Title: PXK, PX domain containing serine/threonine kinase like in Sus scrofa

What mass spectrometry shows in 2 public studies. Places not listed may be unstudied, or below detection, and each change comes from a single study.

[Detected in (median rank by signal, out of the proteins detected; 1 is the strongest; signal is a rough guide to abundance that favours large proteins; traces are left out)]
• granulosa cells: rank 1500 of 3100 (1 study)

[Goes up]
• 6 months vs 0 months old, large-body Lijiang pigs, in longissimus dorsi muscle of large-body Lijiang pigs: 1.8x (n=3)
• 6 months vs 0 months old, small-body Lijiang pigs, in longissimus dorsi muscle of small-body Lijiang pigs: 2.1x (n=3)